# Aedes aegypti 110678469 (Putative ubiquinone oxidoreductase ndufs8/23 kDa subunit)

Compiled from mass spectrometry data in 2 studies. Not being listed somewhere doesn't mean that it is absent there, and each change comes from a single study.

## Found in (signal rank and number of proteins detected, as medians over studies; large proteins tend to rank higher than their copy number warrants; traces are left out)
* larva; rank 600 of 860 (1 study)
* testis (Aedes aegypti with Wolbachia pipientis); rank 1300 of 2400 (1 study)

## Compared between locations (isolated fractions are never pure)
* Aedes aegypti; early embryo vs testis: quantified only in testis (n=3)